26S proteasome non-ATPase regulatory subunit 13 (PSMD13), Canis lupus

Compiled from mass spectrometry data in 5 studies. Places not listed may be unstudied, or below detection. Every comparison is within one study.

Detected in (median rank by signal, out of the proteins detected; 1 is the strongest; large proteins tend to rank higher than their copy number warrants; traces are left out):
SI-6 cells (Canis lupus familiaris with Influenza A virus) [no. 280 of 1300 (1 study)]
MDCK cells (Canis lupus familiaris with Influenza A virus) [no. 300 of 1300 (1 study)]
mammary tumor [no. 620 of 2000 (1 study)]
endothelial colony-forming cells [no. 1400 of 7200 (1 study)]

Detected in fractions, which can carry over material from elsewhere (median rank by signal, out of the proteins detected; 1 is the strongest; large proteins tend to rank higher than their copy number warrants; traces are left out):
dog uterine stromal cells, extracellular vesicles [no. 630 of 2200 (1 study)]
jejunum, mucus [no. 940 of 3500 (1 study)]
distal colon, mucus [no. 980 of 3600 (1 study)]
ileum, mucus [no. 940 of 3100 (1 study)]
proximal colon, mucus [no. 950 of 3200 (1 study)]
duodenum, mucus [no. 1000 of 3300 (1 study)]